MAK16 Protein MAK16 in Candida albicans

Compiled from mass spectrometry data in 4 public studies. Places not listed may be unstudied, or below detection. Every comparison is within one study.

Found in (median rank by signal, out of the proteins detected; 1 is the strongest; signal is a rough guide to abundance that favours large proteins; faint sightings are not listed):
• cultured cells; rank 1600 of 3900 (2 studies, 1500 to 1700)
• bone marrow-derived macrophages (Mus musculus with Candida albicans); rank 6300 of 9300 (1 study)

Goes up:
• Spider medium vs YNB minimal medium, in Candida albicans SC5314 cells: 4.1x (n=4)